Chlorocebus sabaeus PURA – Purine rich element binding protein A [A0A0D9S9H0]

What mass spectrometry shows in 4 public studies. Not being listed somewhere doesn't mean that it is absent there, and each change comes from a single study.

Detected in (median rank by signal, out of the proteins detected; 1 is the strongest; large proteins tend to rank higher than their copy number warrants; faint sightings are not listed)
  Vero E6 cells (Chlorocebus sabaeus with Severe acute respiratory syndrome coronavirus 2) [#1200 of 4400 (3 studies, 360 to 3000)]
  COS-7 cells [#2200 of 7900 (1 study)]
  Vero E6 cells [#1900 of 5100 (2 studies, 360 to 3300)]